# Mevalonolactone

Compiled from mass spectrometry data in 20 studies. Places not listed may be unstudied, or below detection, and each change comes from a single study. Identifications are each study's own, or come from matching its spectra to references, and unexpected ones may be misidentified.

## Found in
blood serum (Mus musculus) | 3 studies
L1 larva (Caenorhabditis elegans) | 2 studies
blood serum (Canis lupus familiaris) | 2 studies
cecal contents (Mus musculus) | 2 studies
blood serum (Homo sapiens) | 1 study
blood plasma (Homo sapiens) | 1 study
feces (Homo sapiens) | 1 study
urine (Homo sapiens) | 1 study
CD8 T cells (Mus musculus) | 1 study
cecal contents (Mus musculus with Clostridioides difficile) | 1 study
blood plasma (Mus musculus) | 1 study
urine (Mus musculus) | 1 study
urine (Mus musculus with Bacteroides thetaiotaomicron with Collinsella aerofaciens with Eubacterium rectale with Parabacteroides distasonis with Edwardsiella tarda) | 1 study
urine (Mus musculus with Bacteroides thetaiotaomicron with Collinsella aerofaciens with Eubacterium rectale with Parabacteroides distasonis with Edwardsiella tarda with Clostridium sporogenes) | 1 study
hypothalamus neurons (Mus musculus) | 1 study
colon contents (Mus musculus) | 1 study
colon mucosa (Mus musculus) | 1 study
quadriceps muscle (Mus musculus) | 1 study
blood plasma (Rattus norvegicus) | 1 study
feces (microbial community with Homo sapiens) | 1 study

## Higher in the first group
STZ plus high-fat diet (STAM) vs control at 7 weeks of age [serum of male C57BL/6 STAM-model mice at 7 weeks of age]: 1.9-fold (n=5)

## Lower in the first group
30 h after C. difficile challenge vs before challenge [cecal content of cefoperazone-treated adult C57BL/6 mice]: 3.6-fold (n=7)
week 4 vs week 1 after diagnosis [stool of people with primary Clostridioides difficile infection]: 4.1-fold (n=36)
conventional microbiota vs germ-free [urine of adult male Swiss Webster mice]: 2.1-fold (n=3)